Title: AK1 (Adenylate kinase 1) in Plasmodium falciparum

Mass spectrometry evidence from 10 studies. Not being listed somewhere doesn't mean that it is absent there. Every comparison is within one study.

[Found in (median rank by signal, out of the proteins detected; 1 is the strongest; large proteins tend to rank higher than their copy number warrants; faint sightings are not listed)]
asexual blood stage (Plasmodium falciparum with Homo sapiens) — rank 120 of 5900 (1 study)
stage V gametocytes — rank 76 of 2300 (1 study)
gametocytes — rank 200 of 3300 (2 studies, 110 to 280)
cultured cells — rank 210 of 3500 (3 studies, 130 to 260)
ookinetes — rank 330 of 1400 (1 study)

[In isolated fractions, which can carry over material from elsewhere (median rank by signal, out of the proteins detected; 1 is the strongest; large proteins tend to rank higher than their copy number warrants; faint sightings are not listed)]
gametocytes, 35-45% sucrose fraction — rank 50 of 1700 (1 study)
gametocytes, 45-60% sucrose fraction — rank 110 of 1700 (1 study)
gametocytes, 25-35% sucrose fraction — rank 120 of 1600 (1 study)

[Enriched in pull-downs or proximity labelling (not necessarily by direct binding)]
rapalog vs no rapalog (C-terminal miniTurbo) — streptavidin pull-downs from asynchronous blood-stage Plasmodium falciparum parasites with endogenously tagged AP4 mu subunit and C-terminally fused miniTurbo — 2.2× (n=2)
rapalog vs no rapalog (N-terminal miniTurbo) — streptavidin pull-downs from asynchronous blood-stage Plasmodium falciparum parasites with endogenously tagged AP4 mu subunit and N-terminally fused miniTurbo — 2.5× (n=2)
PhIL1-BirA-GFP with biotin vs wild-type 3D7 with biotin — streptavidin pull-downs from Plasmodium falciparum PfPhIL1-BirA-GFP blood-stage parasites vs streptavidin pull-downs from Plasmodium falciparum 3D7 blood-stage parasites — 5.2× (n=2)